## Pseudomonas aeruginosa PA2100, Probable transcriptional regulator [Q9I215]

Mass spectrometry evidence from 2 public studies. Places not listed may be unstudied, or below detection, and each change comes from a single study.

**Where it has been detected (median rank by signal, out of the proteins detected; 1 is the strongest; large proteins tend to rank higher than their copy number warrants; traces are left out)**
cultured cells (Pseudomonas aeruginosa with Pseudomonas phage WCHPA-P1); #1800 of 3400 (1 study)
cultured cells; #1900 of 3300 (1 study)
cultured cells (Pseudomonas aeruginosa with Pseudomonas phage phiKZ); #2000 of 3300 (1 study)